== Mus musculus Cnih2 (Protein cornichon homolog 2) ==

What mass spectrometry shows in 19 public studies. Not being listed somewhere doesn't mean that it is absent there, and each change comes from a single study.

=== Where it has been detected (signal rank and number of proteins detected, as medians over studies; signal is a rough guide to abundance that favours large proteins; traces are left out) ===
  primary neurons | rank 2300 of 9200 (1 study)
  hippocampus | rank 2400 of 5900 (10 studies, middle half 1200 to 2600)
  brain | rank 2900 of 6900 (5 studies, 2500 to 6200)
  striatum | rank 3100 of 6100 (2 studies, 2000 to 4200)

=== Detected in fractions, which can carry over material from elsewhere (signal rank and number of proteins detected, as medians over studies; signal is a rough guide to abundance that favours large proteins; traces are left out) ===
  hippocampus, synaptosomes | rank 1300 of 8100 (1 study)
  hippocampus, cytosol | rank 2300 of 7800 (1 study)

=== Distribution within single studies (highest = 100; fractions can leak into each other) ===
  hippocampus 100, septum 47, striatum 31, frontal cortex 26, down to olfactory bulb 22

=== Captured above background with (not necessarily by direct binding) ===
  anti-GluA1 pull-down in wild type vs anti-GluA1 pull-down in Gria1 knockout — anti-GluA1 pull-downs from hippocampal crude synaptosomes of mice — quantified only in GluA1 IP in WT (n=3)

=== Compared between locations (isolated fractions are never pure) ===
  brain capillary fraction vs whole brain lysate — Mus musculus — quantified only in whole brain (n=4)